## Francisella tularensis Small ribosomal subunit protein bS6 (rpsF)

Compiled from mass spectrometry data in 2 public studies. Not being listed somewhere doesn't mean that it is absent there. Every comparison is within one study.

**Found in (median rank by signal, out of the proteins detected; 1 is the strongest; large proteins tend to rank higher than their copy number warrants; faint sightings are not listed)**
  cultured cells: no. 140 of 1300 (1 study)

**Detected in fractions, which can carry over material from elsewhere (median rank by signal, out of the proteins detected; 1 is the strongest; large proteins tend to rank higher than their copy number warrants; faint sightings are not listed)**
  cultured cells, membranes: no. 60 of 1100 (1 study)

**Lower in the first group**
  ldcF deletion vs wild type [Francisella novicida U112 (CIP56.12) bacterial cultures grown in MMH medium to late logarithmic phase]: 1.6x (n=5)
  lpxD1 null mutant vs wild type, both at 21 °C [membrane-enriched fraction of Francisella tularensis subsp. novicida U112 cultures]: 1.9x (n=3)
  lpxD1 null mutant vs wild type, both at 25 °C [membrane-enriched fraction of Francisella tularensis subsp. novicida U112 cultures]: 1.7x (n=3)